## Plasmodium falciparum PF3D7_1200500 – Rifin

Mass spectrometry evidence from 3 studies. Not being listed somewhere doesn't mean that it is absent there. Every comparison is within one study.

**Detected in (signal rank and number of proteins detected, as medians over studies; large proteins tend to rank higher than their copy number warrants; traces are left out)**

- gametocytes: #1900 of 4700 (1 study)
- cultured cells: #2300 of 3600 (1 study)
- asexual blood stage (Plasmodium falciparum with Homo sapiens): #3800 of 5900 (1 study)

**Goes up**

- DPL deletion vs wild type, day 9 — Plasmodium falciparum IGP2 gametocytes in cultured human red blood cells — 1.8-fold (n=4)